## TGGT1_310280 (Phosphoethanolamine-cytidyltransferase) in Toxoplasma gondii

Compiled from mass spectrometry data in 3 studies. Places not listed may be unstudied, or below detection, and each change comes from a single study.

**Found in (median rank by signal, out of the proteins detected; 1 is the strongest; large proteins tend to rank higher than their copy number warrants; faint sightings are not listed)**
- tachyzoites; no. 2800 of 4800 (2 studies, 2100 to 3400)

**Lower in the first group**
- Toxoplasma gondii GT1 tachyzoites purified from infected human foreskin fibroblast cultures; iron depletion (deferoxamine) vs control: 40-fold (n=3)
- Toxoplasma gondii tachyzoites (RH dKU80 background) complemented with TgPRO, grown in human fibroblasts and isolated; 1% oxygen vs 21% oxygen, in parasites with wild-type TgPRO: 1.4-fold (n=3)